Serine peptidase inhibitor, Kazal type 5 (Spink5) in Mus musculus [Q148R4]

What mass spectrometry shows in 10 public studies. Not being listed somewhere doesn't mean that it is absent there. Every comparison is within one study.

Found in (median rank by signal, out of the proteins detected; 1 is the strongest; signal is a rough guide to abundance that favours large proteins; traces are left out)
  stomach [no. 1300 of 7700 (3 studies, 680 to 1600)]
  sperm [no. 1300 of 4200 (3 studies, 990 to 2600)]
  skin [no. 1700 of 2700 (3 studies, 1600 to 2000)]

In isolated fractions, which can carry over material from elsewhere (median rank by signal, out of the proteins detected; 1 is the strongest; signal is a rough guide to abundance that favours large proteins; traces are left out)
  prostate organoids, culture medium [no. 63 of 310 (1 study)]
  blood plasma, extracellular vesicles [no. 260 of 1500 (1 study)]

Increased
  doxycycline-induced ERG expression vs untreated — secreted proteins in conditioned medium of mouse prostate organoids carrying a doxycycline-inducible ERG vector — 320× (n=4)